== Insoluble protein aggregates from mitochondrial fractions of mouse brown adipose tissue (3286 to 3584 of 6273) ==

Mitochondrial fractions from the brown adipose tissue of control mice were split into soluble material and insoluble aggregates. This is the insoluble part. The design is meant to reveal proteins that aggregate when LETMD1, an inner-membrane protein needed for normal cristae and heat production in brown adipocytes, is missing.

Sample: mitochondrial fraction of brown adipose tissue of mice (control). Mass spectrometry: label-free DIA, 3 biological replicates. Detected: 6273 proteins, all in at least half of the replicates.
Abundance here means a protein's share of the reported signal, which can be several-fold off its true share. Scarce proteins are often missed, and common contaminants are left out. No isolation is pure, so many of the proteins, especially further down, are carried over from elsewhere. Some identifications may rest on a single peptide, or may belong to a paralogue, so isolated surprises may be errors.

* Rps6ka3, Ribosomal protein S6 kinase alpha-3; 17 ppm, annotated in: nucleus and cytoplasm
* Rint1, RAD50-interacting protein 1; 17 ppm, annotated in: cytoplasm and endoplasmic reticulum
* Cpn2, Carboxypeptidase N subunit 2; 17 ppm, annotated in: secreted
* Cep170, Centrosomal protein of 170 kDa; 17 ppm, annotated in: cytoplasm and cytoskeleton
* Fmnl3, Formin-like protein 3; 17 ppm, annotated in: cytoplasm and cell membrane
* Sema4a, Semaphorin-4A; 17 ppm, annotated in: cell membrane
* Tor1b, Torsin-1B; 17 ppm, annotated in: endoplasmic reticulum and nucleus
* RtcA, RNA 3'-terminal phosphate cyclase; 17 ppm, annotated in: nucleus and nucleoplasm
* Synm, Synemin; 17 ppm, annotated in: cytoplasm and cytoskeleton
* Cul4a, Cullin-4A; 17 ppm
* Mid1ip1, Mid1-interacting protein 1; 17 ppm, annotated in: nucleus and cytoplasm
* Dtd1, D-aminoacyl-tRNA deacylase 1; 17 ppm, annotated in: nucleus and cytoplasm
* Cyp2u1, Cytochrome P450 2U1; 17 ppm, annotated in: endoplasmic reticulum and microsome membrane
* Vps52, Vacuolar protein sorting-associated protein 52 homolog; 17 ppm, annotated in: Golgi and endosome membrane
* Arfgap1, ADP-ribosylation factor GTPase-activating protein 1; 17 ppm, annotated in: cytoplasm and Golgi
* Ptpn14, Tyrosine-protein phosphatase non-receptor type 14; 17 ppm, annotated in: cytoplasm and cytoskeleton
* Ube3a, Ubiquitin-protein ligase E3A; 17 ppm, annotated in: cytoplasm and nucleus
* Lgals9, Galectin-9; 17 ppm, annotated in: cytoplasm and nucleus
* Cd151, CD151 antigen; 17 ppm, annotated in: cell membrane
* Nup133, Nuclear pore complex protein Nup133; 17 ppm, annotated in: nucleus and nuclear pore complex
* Ncam1, Neural cell adhesion molecule 1; 17 ppm, annotated in: cell membrane
* Son, Protein SON; 17 ppm, annotated in: nucleus
* Sf3b6, Splicing factor 3B subunit 6; 17 ppm, annotated in: nucleus
* Gpkow, G-patch domain and KOW motifs-containing protein; 17 ppm, annotated in: nucleus
* Smc1a, Structural maintenance of chromosomes protein 1A; 17 ppm, annotated in: nucleus and chromosome
* Lpar6, Lysophosphatidic acid receptor 6; 17 ppm, annotated in: cell membrane
* Dhx29, ATP-dependent RNA helicase DHX29; 16 ppm, annotated in: cytoplasm
* Pnpla7, Patatin-like phospholipase domain-containing protein 7; 16 ppm, annotated in: endoplasmic reticulum and lipid droplet
* S100a1, Protein S100; 16 ppm
* Abcd4, Lysosomal cobalamin transporter ABCD4; 16 ppm, annotated in: endoplasmic reticulum and lysosome
* Gtf2f2, General transcription factor IIF subunit 2; 16 ppm, annotated in: nucleus
* Ddrgk1, DDRGK domain-containing protein 1; 16 ppm, annotated in: endoplasmic reticulum
* Apon, Apolipoprotein N; 16 ppm
* Srrm1, Serine/arginine repetitive matrix protein 1; 16 ppm, annotated in: nucleus
* Apob, Apolipoprotein B-100; 16 ppm, annotated in: cytoplasm and secreted
* Saa4, Serum amyloid A-4 protein; 16 ppm, annotated in: secreted
* Akap9, A-kinase anchor protein 9; 16 ppm
* Pkn2, Serine/threonine-protein kinase N2; 16 ppm, annotated in: cytoplasm and nucleus
* Hnrnpab, Heterogeneous nuclear ribonucleoprotein A/B; 16 ppm, annotated in: nucleus and cytoplasm
* Psmd3, 26S proteasome non-ATPase regulatory subunit 3; 16 ppm
* Map2k6, Dual specificity mitogen-activated protein kinase kinase 6; 16 ppm, annotated in: nucleus and cytoplasm
* Cdh5, Cadherin-5; 16 ppm, annotated in: cell junction and adherens junction
* Cnn2, Calponin-2; 16 ppm
* Nop2, Probable 28S rRNA (cytosine-C(5))-methyltransferase; 16 ppm
* Ctps2, CTP synthase 2; 16 ppm
* Prpf38b, Pre-mRNA-splicing factor 38B; 16 ppm, annotated in: nucleus
* Raph1, Ras association (RalGDS/AF-6) and pleckstrin homology domains 1; 16 ppm
* Gatd1, Glutamine amidotransferase-like class 1 domain-containing protein 1; 16 ppm, annotated in: secreted and early endosome
* Tmem87a, Transmembrane protein 87A; 16 ppm, annotated in: cell membrane and Golgi
* Tmem131, Transmembrane protein 131; 16 ppm, annotated in: membrane
* Khsrp, Far upstream element-binding protein 2; 16 ppm, annotated in: nucleus and cytoplasm
* Serhl, Serine hydrolase-like protein; 16 ppm, annotated in: cytoplasm and perinuclear region
* Daam1, Disheveled-associated activator of morphogenesis 1; 16 ppm, annotated in: cytoplasm and cytoskeleton
* Tra2a, Transformer-2 protein homolog alpha; 16 ppm, annotated in: nucleus
* Cherp, Calcium homeostasis endoplasmic reticulum protein; 16 ppm, annotated in: cytoplasm and perinuclear region
* Cab39l, Calcium-binding protein 39-like; 16 ppm
* Sun1, SUN domain-containing protein 1; 16 ppm, annotated in: nucleus and cytoplasmic vesicle
* Casp8, Caspase-8; 16 ppm, annotated in: cytoplasm and nucleus
* Abi3, ABI gene family member 3; 16 ppm, annotated in: cytoplasm
* Mospd1, Motile sperm domain-containing protein 1; 16 ppm, annotated in: endoplasmic reticulum and Golgi
* Vma22, Vacuolar ATPase assembly protein VMA22; 16 ppm, annotated in: endosome and lysosome
* Plscr4, Phospholipid scramblase 4; 16 ppm, annotated in: cell membrane and nucleus
* Ifnar2, Interferon alpha/beta receptor 2; 16 ppm, annotated in: cell membrane and secreted
* Dgke, Diacylglycerol kinase epsilon; 16 ppm, annotated in: membrane and cytoplasm
* Cnot11, CCR4-NOT transcription complex subunit 11; 16 ppm, annotated in: cytoplasm and nucleus
* Unc45a, Protein unc-45 homolog A; 16 ppm, annotated in: cytoplasm and perinuclear region
* Tada2b, Transcriptional adaptor 2B; 16 ppm
* Abhd14b, Protein ABHD14B; 16 ppm
* Rspry1, RING finger and SPRY domain-containing protein 1; 16 ppm, annotated in: secreted
* Dennd2d, DENN domain-containing protein 2D; 16 ppm, annotated in: cytoplasm
* Pdgfrb, Platelet-derived growth factor receptor beta; 16 ppm, annotated in: cell membrane and cytoplasmic vesicle
* Dtnbp1, Dysbindin; 16 ppm, annotated in: cytoplasm and cytoplasmic vesicle membrane
* Rxra/Rxrb/Rxrg, Retinoic acid receptor RXR-alpha; 16 ppm, annotated in: nucleus and cytoplasm
* Set, Protein SET; 16 ppm, annotated in: cytoplasm and cytosol
* Serpina1b, Alpha-1-antitrypsin 1-2; 16 ppm, annotated in: secreted
* Tpsb2, Tryptase beta-2; 16 ppm, annotated in: secreted
* Cpq, Carboxypeptidase Q; 16 ppm, annotated in: endoplasmic reticulum and Golgi
* Cox15, Heme A synthase COX15; 16 ppm, annotated in: mitochondrion
* Sec61a2, Protein transport protein Sec61 subunit alpha isoform 2; 16 ppm, annotated in: endoplasmic reticulum
* Tbc1d12, TBC1 domain family member 12; 16 ppm, annotated in: endosome
* Bola1, BolA-like protein 1; 16 ppm, annotated in: mitochondrion
* Arl6, ADP-ribosylation factor-like protein 6; 16 ppm, annotated in: cell projection and cilium membrane
* Usp32, Ubiquitin carboxyl-terminal hydrolase 32; 16 ppm, annotated in: Golgi
* Insr, Insulin receptor; 16 ppm, annotated in: cell membrane and recycling endosome membrane
* Ncald, Neurocalcin-delta; 16 ppm
* Kbtbd11, Kelch repeat and BTB domain-containing protein 11; 16 ppm
* Plekho1, Pleckstrin homology domain-containing family O member 1; 16 ppm, annotated in: cell membrane and nucleus
* Flnc, Filamin-C; 16 ppm, annotated in: cytoplasm and membrane
* Arhgef2, Rho guanine nucleotide exchange factor 2; 16 ppm, annotated in: cytoplasm and cytoskeleton
* Arih1, E3 ubiquitin-protein ligase ARIH1; 16 ppm, annotated in: cytoplasm and nucleus
* Aurkaip1, Small ribosomal subunit protein mS38; 16 ppm, annotated in: mitochondrion and nucleus
* Stk25, Serine/threonine-protein kinase 25; 16 ppm, annotated in: cytoplasm and Golgi
* Klhdc4, Kelch domain-containing protein 4; 16 ppm
* Xpnpep2, Xaa-Pro aminopeptidase 2; 16 ppm, annotated in: cell membrane
* Hdgf, Hepatoma-derived growth factor; 16 ppm, annotated in: nucleus and cytoplasm
* Pfdn6, Prefoldin subunit 6; 16 ppm
* Poldip3, Polymerase delta-interacting protein 3; 16 ppm, annotated in: nucleus and cytoplasm
* Fam177a1, Protein FAM177A1; 16 ppm
* Ngp, Neutrophilic granule protein; 16 ppm, annotated in: secreted and cytoplasmic granule
* Ik, Protein Red; 16 ppm, annotated in: nucleus and nucleoplasm
* Wdr13, WD repeat-containing protein 13; 16 ppm, annotated in: nucleus
* Mfap2, Microfibrillar-associated protein 2; 16 ppm, annotated in: secreted and extracellular space
* Epn1, Epsin-1; 16 ppm, annotated in: cytoplasm and cell membrane
* Map1b, Microtubule-associated protein 1B; 16 ppm, annotated in: cytoplasm and cytoskeleton
* Rgl3, Ral guanine nucleotide dissociation stimulator-like 3; 16 ppm
* Ppp1r3d, Protein phosphatase 1, regulatory subunit 3D; 16 ppm
* Vnn1, Pantetheinase; 16 ppm, annotated in: cell membrane
* Slc38a7, Sodium-coupled neutral amino acid transporter 7; 16 ppm, annotated in: lysosome and cell projection
* Syap1, Synapse-associated protein 1; 16 ppm, annotated in: cytoplasm and perinuclear region
* Ppp6c, Serine/threonine-protein phosphatase 6 catalytic subunit; 16 ppm, annotated in: mitochondrion and cytoplasm
* Stk24, Serine/threonine-protein kinase 24; 16 ppm, annotated in: cytoplasm and nucleus
* Prrc1, Protein PRRC1; 16 ppm, annotated in: Golgi and cytoplasm
* Cog4, Conserved oligomeric Golgi complex subunit 4; 16 ppm, annotated in: cytoplasm and cytosol
* Il16, Pro-interleukin-16; 16 ppm, annotated in: secreted and cytoplasm
* Q8C3W1, Uncharacterized protein C1orf198 homolog; 16 ppm, seen in 2 of 3, annotated in: cytoplasm
* Golt1b, Vesicle transport protein GOT1B; 16 ppm, annotated in: Golgi
* Ezr, Ezrin; 16 ppm, annotated in: apical cell membrane and cell projection
* Fry, Protein furry homolog; 16 ppm, annotated in: cytoplasm and cytoskeleton
* Tp53bp2, Apoptosis-stimulating of p53 protein 2; 16 ppm, annotated in: cytoplasm and perinuclear region
* Etfbkmt, Electron transfer flavoprotein beta subunit lysine methyltransferase; 16 ppm, annotated in: cytoplasm and mitochondrion
* Relch, RAB11-binding protein RELCH; 16 ppm, annotated in: recycling endosome and Golgi
* Naa20, N-alpha-acetyltransferase 20; 16 ppm, annotated in: cytoplasm and nucleus
* Got1, Aspartate aminotransferase, cytoplasmic; 16 ppm, annotated in: cytoplasm
* Tep1, Telomerase protein component 1; 16 ppm, annotated in: nucleus and chromosome
* Q9D7E4, UPF0449 protein C19orf25 homolog; 16 ppm
* Trdn, Triadin; 16 ppm, annotated in: sarcoplasmic reticulum membrane
* Tmem38b, Trimeric intracellular cation channel type B; 16 ppm, annotated in: endoplasmic reticulum
* Elp1, Elongator complex protein 1; 16 ppm, annotated in: cytoplasm and nucleus
* Kpna4, Importin subunit alpha-3; 16 ppm, annotated in: cytoplasm and nucleus
* Coro2b, Coronin-2B; 16 ppm, annotated in: cytoplasm and cytoskeleton
* Hhatl, Protein-cysteine N-palmitoyltransferase HHAT-like protein; 16 ppm, annotated in: endoplasmic reticulum
* Ube2i, SUMO-conjugating enzyme UBC9; 16 ppm, annotated in: nucleus and cytoplasm
* Ttc13, Tetratricopeptide repeat domain 13; 16 ppm
* Tomm34, Mitochondrial import receptor subunit TOM34; 16 ppm, annotated in: cytoplasm and mitochondrion
* Mapre3, Microtubule-associated protein RP/EB family member 3; 16 ppm
* Tgfbr2, TGF-beta receptor type-2; 16 ppm, annotated in: cell membrane and membrane raft
* Adrb3, Beta-3 adrenergic receptor; 16 ppm, annotated in: cell membrane
* Kiaa2013, Uncharacterized protein KIAA2013; 16 ppm, annotated in: membrane
* Csnk1a1, Casein kinase I isoform alpha; 16 ppm, annotated in: cytoplasm and cytoskeleton
* Gipc1, PDZ domain-containing protein GIPC1; 16 ppm, annotated in: cytoplasm and membrane
* Srbd1, S1 RNA-binding domain-containing protein 1; 16 ppm
* Znf598, E3 ubiquitin-protein ligase ZNF598; 16 ppm, annotated in: cytoplasm and cytosol
* Farp2, FERM, ARHGEF and pleckstrin domain-containing protein 2; 16 ppm
* Nefl, Neurofilament light polypeptide; 16 ppm, annotated in: cell projection and axon
* Phaf1, Phagosome assembly factor 1; 15 ppm, annotated in: cytoplasm and preautophagosomal structure
* Tnip2, TNFAIP3-interacting protein 2; 15 ppm, annotated in: cytoplasm
* Man2b1, Lysosomal alpha-mannosidase; 15 ppm, annotated in: lysosome
* Map6, Microtubule-associated protein 6; 15 ppm, annotated in: cytoplasm and cytoskeleton
* Tbc1d13, TBC1 domain family member 13; 15 ppm, annotated in: membrane and cytoplasm
* Mdp1, Magnesium-dependent phosphatase 1; 15 ppm
* Usp7, Ubiquitin carboxyl-terminal hydrolase 7; 15 ppm, annotated in: nucleus and cytoplasm
* Trim43a, Tripartite motif-containing protein 43A; 15 ppm
* Ppp1r3a, Protein phosphatase 1 regulatory subunit 3A; 15 ppm, seen in 2 of 3, annotated in: membrane
* Fn3k, Fructosamine-3-kinase; 15 ppm
* Kctd12b, Potassium channel tetramerisation domain-containing 12b; 15 ppm
* Ptp4a1, Protein tyrosine phosphatase type IVA 1; 15 ppm, annotated in: cell membrane and early endosome
* Tom1l2, TOM1-like protein 2; 15 ppm
* Ppp2r2d, Serine/threonine-protein phosphatase 2A 55 kDa regulatory subunit B delta isoform; 15 ppm, annotated in: cytoplasm
* Flii, Protein flightless-1 homolog; 15 ppm, annotated in: nucleus and cytoplasm
* Iqsec2, IQ motif and SEC7 domain-containing protein 2; 15 ppm, annotated in: cytoplasm
* Mrps10, Small ribosomal subunit protein uS10m; 15 ppm, annotated in: mitochondrion
* Alg13, UDP-N-acetylglucosamine transferase subunit ALG13; 15 ppm, annotated in: endoplasmic reticulum
* Trappc12, Trafficking protein particle complex subunit 12; 15 ppm, annotated in: endoplasmic reticulum and nucleus
* Nudt5, ADP-sugar pyrophosphatase; 15 ppm, annotated in: nucleus
* Icmt, Protein-S-isoprenylcysteine O-methyltransferase; 15 ppm, annotated in: endoplasmic reticulum
* Pex2, Peroxisome biogenesis factor 2; 15 ppm, annotated in: peroxisome
* Mapkapk2, MAP kinase-activated protein kinase 2; 15 ppm, annotated in: cytoplasm and nucleus
* Rnf170, E3 ubiquitin-protein ligase RNF170; 15 ppm, annotated in: endoplasmic reticulum
* Trip10, Cdc42-interacting protein 4; 15 ppm, annotated in: cytoplasm and cytoskeleton
* Syne1, Nesprin-1; 15 ppm, annotated in: nucleus and cytoplasm
* Mzt2, Mitotic-spindle organizing protein 2; 15 ppm, annotated in: cytoplasm and cytoskeleton
* Kptn, KICSTOR complex protein kaptin; 15 ppm, annotated in: lysosome and cell projection
* Atg5, Autophagy protein 5; 15 ppm, annotated in: cytoplasm and preautophagosomal structure membrane
* Slc25a25, Mitochondrial adenyl nucleotide antiporter SLC25A25; 15 ppm, annotated in: mitochondrion
* Tnnt3, Troponin T, fast skeletal muscle; 15 ppm
* Cpsf6, Cleavage and polyadenylation specificity factor subunit 6; 15 ppm, annotated in: nucleus and nucleoplasm
* Arfrp1, ADP-ribosylation factor-related protein 1; 15 ppm, annotated in: Golgi
* Rnf126, E3 ubiquitin-protein ligase RNF126; 15 ppm, annotated in: cytoplasm and nucleus
* Gemin5, Gem-associated protein 5; 15 ppm, annotated in: nucleus and nucleoplasm
* Rufy3, Protein RUFY3; 15 ppm, annotated in: cytoplasm and endomembrane system
* Stam, Signal transducing adapter molecule 1; 15 ppm, annotated in: cytoplasm and early endosome membrane
* Lrch4, Leucine-rich repeat and calponin homology domain-containing protein 4; 15 ppm, annotated in: cell membrane
* Srsf9, Serine/arginine-rich splicing factor 9; 15 ppm, annotated in: nucleus
* Commd2, COMM domain-containing protein 2; 15 ppm, annotated in: cytoplasm
* Tbcc, Tubulin-specific chaperone C; 15 ppm, annotated in: cytoplasm
* Rhob, Rho-related GTP-binding protein RhoB; 15 ppm, annotated in: late endosome membrane and cell membrane
* Lmbrd1, Lysosomal cobalamin transport escort protein LMBD1; 15 ppm, annotated in: endoplasmic reticulum and lysosome
* Hpx, Hemopexin; 15 ppm, annotated in: secreted
* Ctdnep1, CTD nuclear envelope phosphatase 1; 15 ppm, annotated in: endoplasmic reticulum and nucleus
* Irs3, Insulin receptor substrate-3; 15 ppm
* Mettl17, Ribosome assembly protein METTL17, mitochondrial; 15 ppm, seen in 2 of 3, annotated in: mitochondrion
* Hfe, Hereditary hemochromatosis protein homolog; 15 ppm, annotated in: cell membrane
* Peak1, Inactive tyrosine-protein kinase PEAK1; 15 ppm, annotated in: cytoplasm and cytoskeleton
* Iigp1, Interferon-inducible GTPase 1; 15 ppm, annotated in: cytoplasm and nucleus
* Smap2, Stromal membrane-associated protein 2; 15 ppm, annotated in: cytoplasm
* Reps1, RalBP1-associated Eps domain-containing protein 1; 15 ppm, annotated in: membrane and clathrin-coated pit
* S100a9, Protein S100-A9; 15 ppm, annotated in: secreted and cytoplasm
* Parp9, Protein mono-ADP-ribosyltransferase PARP9; 15 ppm, annotated in: cytoplasm and cytosol
* Entpd1, Ectonucleoside triphosphate diphosphohydrolase 1; 15 ppm, annotated in: membrane and caveola
* Adck5, Uncharacterized aarF domain-containing protein kinase 5; 15 ppm, annotated in: membrane
* Atp2c1, Calcium-transporting ATPase type 2C member 1; 15 ppm, annotated in: Golgi
* Clip2, CAP-Gly domain-containing linker protein 2; 15 ppm, annotated in: cytoplasm and cytoskeleton
* Stk11ip, Serine/threonine-protein kinase 11-interacting protein; 15 ppm, annotated in: cytoplasm
* Bloc1s4, Biogenesis of lysosome-related organelles complex 1 subunit 4; 15 ppm, annotated in: cytoplasm
* Rgs12, Regulator of G-protein signaling 12; 15 ppm, annotated in: nucleus and cytoplasm
* Il10rb, Interleukin-10 receptor subunit beta; 15 ppm, annotated in: membrane
* Trappc9, Trafficking protein particle complex subunit 9; 15 ppm, annotated in: Golgi and endoplasmic reticulum
* Dcakd, Dephospho-CoA kinase domain-containing protein; 15 ppm
* Tnip1, TNFAIP3-interacting protein 1; 15 ppm, annotated in: cytoplasm and nucleus
* Eif3j2, Eukaryotic translation initiation factor 3 subunit J-B; 15 ppm, annotated in: cytoplasm
* Tlr3, Toll-like receptor 3; 15 ppm, annotated in: endoplasmic reticulum and endosome membrane
* Smu1, WD40 repeat-containing protein SMU1; 15 ppm, annotated in: cytoplasm and nucleus
* Nono, Non-POU domain-containing octamer-binding protein; 15 ppm, annotated in: nucleus and nucleolus
* Nup54, Nuclear pore complex protein Nup54; 15 ppm, annotated in: nucleus and nuclear pore complex
* Sdhaf1, Succinate dehydrogenase assembly factor 1, mitochondrial; 15 ppm, annotated in: mitochondrion
* Slc35a3, UDP-N-acetylglucosamine transporter; 15 ppm, annotated in: Golgi
* Strap, Serine-threonine kinase receptor-associated protein; 15 ppm, annotated in: cytoplasm and nucleus
* Tdrd3, Tudor domain-containing protein 3; 15 ppm, annotated in: cytoplasm and nucleus
* Ranbp1, Ran-specific GTPase-activating protein; 15 ppm
* Fam98c, Family with sequence similarity 98, member C; 15 ppm
* Dmxl1, DmX-like protein 1; 15 ppm
* Cog7, Conserved oligomeric Golgi complex subunit 7; 15 ppm, annotated in: Golgi
* Ddi2, Protein DDI1 homolog 2; 15 ppm, annotated in: cytoplasm and cytosol
* Wipi2, WD repeat domain phosphoinositide-interacting protein 2; 15 ppm, annotated in: preautophagosomal structure membrane
* Tcerg1, Transcription elongation regulator 1; 15 ppm, annotated in: nucleus
* Gdap2, Ganglioside-induced differentiation-associated protein 2; 15 ppm
* Prkcd, Protein kinase C delta type; 15 ppm, annotated in: cytoplasm and perinuclear region
* Islr, Immunoglobulin superfamily containing leucine-rich repeat protein; 15 ppm, annotated in: secreted
* Spryd7, SPRY domain-containing protein 7; 15 ppm
* Camsap2, Calmodulin-regulated spectrin-associated protein 2; 15 ppm, annotated in: cytoplasm and cytoskeleton
* Trappc4, Trafficking protein particle complex subunit 4; 15 ppm, annotated in: postsynaptic cell membrane and Golgi
* Acin1, Apoptotic chromatin condensation inducer in the nucleus; 15 ppm, annotated in: nucleus and nucleoplasm
* Xrcc5, X-ray repair cross-complementing protein 5; 15 ppm, annotated in: nucleus and nucleolus
* Pikfyve, 1-phosphatidylinositol 3-phosphate 5-kinase; 15 ppm, annotated in: endosome membrane and early endosome membrane
* Arhgap25, Rho GTPase-activating protein 25; 15 ppm
* Mbnl1, Muscleblind-like protein 1; 15 ppm, annotated in: nucleus and cytoplasm
* Ppp3r1, Calcineurin subunit B type 1; 15 ppm, annotated in: cytoplasm and cytosol
* H2-Eb1, H-2 class II histocompatibility antigen, I-A beta chain; 15 ppm
* Xpnpep1, Xaa-Pro aminopeptidase 1; 15 ppm, annotated in: cytoplasm and cytosol
* Wdr5, WD repeat-containing protein 5; 15 ppm, annotated in: nucleus
* Arhgap45, Rho GTPase-activating protein 45; 15 ppm, annotated in: cytoplasm and cell projection
* Atp5mc2/Atp5mc3/Atp5mc1, ATP synthase F(0) complex subunit C2, mitochondrial; 15 ppm, annotated in: mitochondrion
* Clip1, CAP-Gly domain-containing linker protein 1; 15 ppm, annotated in: cytoplasm and cytoskeleton
* Pde4d, 3',5'-cyclic-AMP phosphodiesterase 4D; 15 ppm, annotated in: cytoplasm and membrane
* Pomgnt1, Protein O-linked-mannose beta-1,2-N-acetylglucosaminyltransferase 1; 15 ppm, annotated in: Golgi
* Ptpn1, Tyrosine-protein phosphatase non-receptor type 1; 15 ppm, annotated in: endoplasmic reticulum
* Naga, Alpha-N-acetylgalactosaminidase; 15 ppm, annotated in: lysosome
* Dus3l, tRNA-dihydrouridine(47) synthase; 15 ppm
* Fads3, Fatty acid desaturase 3; 15 ppm, annotated in: endoplasmic reticulum
* Gart, Trifunctional purine biosynthetic protein adenosine-3; 15 ppm
* Ephb2, Ephrin type-B receptor 2; 15 ppm, annotated in: cell membrane and cell projection
* Ahcy, Adenosylhomocysteinase; 15 ppm, annotated in: cytoplasm and melanosome
* Slc16a10, Monocarboxylate transporter 10; 15 ppm, annotated in: cell membrane and basolateral cell membrane
* Selenoo, Protein adenylyltransferase SelO, mitochondrial; 15 ppm, annotated in: mitochondrion
* Eefsec, Selenocysteine-specific elongation factor; 15 ppm, annotated in: cytoplasm and nucleus
* Sec11c, Signal peptidase complex catalytic subunit SEC11C; 15 ppm, annotated in: endoplasmic reticulum
* Nup62, Nuclear pore glycoprotein p62; 15 ppm, annotated in: nucleus and nuclear pore complex
* Shc1, SHC-transforming protein 1; 15 ppm, annotated in: cytoplasm and cell junction
* Adgre5, Adhesion G protein-coupled receptor E5; 15 ppm, annotated in: cell membrane and secreted
* Dock10, Dedicator of cytokinesis protein 10; 15 ppm, annotated in: nucleus and cytoplasm
* Tmem63a, Mechanosensitive cation channel TMEM63A; 15 ppm, annotated in: lysosome and early endosome membrane
* Susd2, Sushi domain-containing protein 2; 15 ppm, annotated in: cell membrane
* Nup85, Nuclear pore complex protein Nup85; 15 ppm, annotated in: nucleus and nuclear pore complex
* Yipf3, Protein YIPF3; 15 ppm, annotated in: cell membrane and Golgi
* Dera, Deoxyribose-phosphate aldolase; 15 ppm, annotated in: cytoplasm and cytoplasmic granule
* Arhgap31, Rho GTPase-activating protein 31; 15 ppm, annotated in: cell projection and lamellipodium
* Klhl22, Kelch-like protein 22; 15 ppm, annotated in: cytoplasm and cytosol
* C2cd2l, Phospholipid transfer protein C2CD2L; 15 ppm, annotated in: endoplasmic reticulum and cell membrane
* Tbc1d23, TBC1 domain family member 23; 15 ppm
* Hic2, Hypermethylated in cancer 2 protein; 15 ppm, annotated in: nucleus
* Slc25a24, Mitochondrial adenyl nucleotide antiporter SLC25A24; 15 ppm, annotated in: mitochondrion
* Acvr1, Activin receptor type-1; 15 ppm, annotated in: membrane
* Igkv12-46, Immunoglobulin kappa variable 12-46; 15 ppm
* Mon1a, Vacuolar fusion protein MON1 homolog A; 15 ppm
* Trak2, Trafficking protein, kinesin-binding 2; 15 ppm
* Nprl3, GATOR1 complex protein NPRL3; 15 ppm, annotated in: lysosome
* Arhgef17, Rho guanine nucleotide exchange factor 17; 15 ppm
* Bri3, Membrane protein BRI3; 15 ppm, annotated in: lysosome and cytoplasm
* Borcs6, BLOC-1-related complex subunit 6; 15 ppm, annotated in: lysosome
* Fnta, Protein farnesyltransferase/geranylgeranyltransferase type-1 subunit alpha; 15 ppm
* Exd2, Exonuclease 3'-5' domain-containing protein 2; 15 ppm, annotated in: mitochondrion and nucleus
* Ppm1a, Protein phosphatase 1A; 15 ppm, annotated in: nucleus and cytoplasm
* Cln5, Bis(monoacylglycero)phosphate synthase CLN5; 15 ppm, annotated in: lysosome and membrane
* Aarsd1, Alanyl-tRNA editing protein Aarsd1; 15 ppm, annotated in: cytoplasm
* Abraxas2, BRISC complex subunit Abraxas 2; 15 ppm, annotated in: cytoplasm and nucleus
* Gnptg, N-acetylglucosamine-1-phosphotransferase subunit gamma; 15 ppm, annotated in: secreted and Golgi
* Rap2b, Ras-related protein Rap-2b; 15 ppm, annotated in: recycling endosome membrane
* Mapkapk3, MAP kinase-activated protein kinase 3; 15 ppm, annotated in: nucleus and cytoplasm
* Slc35f6, Solute carrier family 35 member F6; 15 ppm, annotated in: mitochondrion and lysosome
* Gaa, Lysosomal alpha-glucosidase; 14 ppm, annotated in: lysosome
* Ipo4, Importin-4; 14 ppm, annotated in: cytoplasm and nucleus
* Cops5, COP9 signalosome complex subunit 5; 14 ppm, annotated in: cytoplasm and cytosol
* Lsm14a, Protein LSM14 homolog A; 14 ppm, annotated in: cytoplasm and p-body
* Parn, Poly(A)-specific ribonuclease PARN; 14 ppm, annotated in: nucleus and cytoplasm
* Pi16, Peptidase inhibitor 16; 14 ppm, annotated in: secreted
* Smarcc2, SWI/SNF complex subunit SMARCC2; 14 ppm, annotated in: nucleus
* Mindy2, Ubiquitin carboxyl-terminal hydrolase MINDY-2; 14 ppm
* Gpatch11, G patch domain-containing protein 11; 14 ppm, annotated in: chromosome and centromere
* Ankrd46, Ankyrin repeat domain-containing protein 46; 14 ppm, annotated in: membrane